Proteins co-purifying with Cdc48 C115S versus wild-type Cdc48 from Saccharomyces cerevisiae at 48 hours

FLAG-tagged Cdc48 with either the wild-type sequence or a Cys115-to-serine substitution was immunoprecipitated from yeast after 48 hours of growth, when Cys115 in wild-type cells is substantially oxidized. Cys115 lies in the N-terminal domain that binds UBX-domain cofactors such as Shp1 (Ubx1), so the comparison asks which partners depend on this residue.

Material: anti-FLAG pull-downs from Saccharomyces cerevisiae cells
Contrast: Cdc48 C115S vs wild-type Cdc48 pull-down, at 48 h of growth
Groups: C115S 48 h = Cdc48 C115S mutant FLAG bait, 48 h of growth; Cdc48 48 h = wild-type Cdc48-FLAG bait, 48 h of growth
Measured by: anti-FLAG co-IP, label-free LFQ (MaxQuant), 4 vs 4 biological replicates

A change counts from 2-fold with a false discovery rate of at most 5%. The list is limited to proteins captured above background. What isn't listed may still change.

Of 772 proteins tested, none was higher and 4 lower in “C115S 48 h” than in “Cdc48 48 h”.

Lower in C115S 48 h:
Gene	Protein name	Fold change	Consistent replicates	q
GFD1	mRNA transport factor GFD1	2.9-fold	2/2	0.04
THI4	Thiamine thiazole synthase	2.3-fold	4/4	0.04
SHP1	UBX domain-containing protein 1	2.2-fold	4/4	0.003
SSA4	Heat shock protein SSA4	2.1-fold	4/4	0.02

SHP1, a UBX-domain adaptor that binds the Cdc48 N-terminal domain, co-purifies less with the mutant bait, as do the Hsp70 SSA4, THI4 and the mRNA export factor GFD1.